# TG 18:3_40:9

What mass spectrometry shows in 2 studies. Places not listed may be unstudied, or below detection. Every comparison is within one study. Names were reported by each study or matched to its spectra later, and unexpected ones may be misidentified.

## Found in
  liver (Mus musculus) | 1 study
  liver tumor (Mus musculus) | 1 study

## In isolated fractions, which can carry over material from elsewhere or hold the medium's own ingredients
  SH-SY5Y cells, endolysosomes (Homo sapiens) | 1 study

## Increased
  liver of adult male C57BL/6N mice; high fat diet vs control diet, both PBS injected: 2.4-fold (n=4)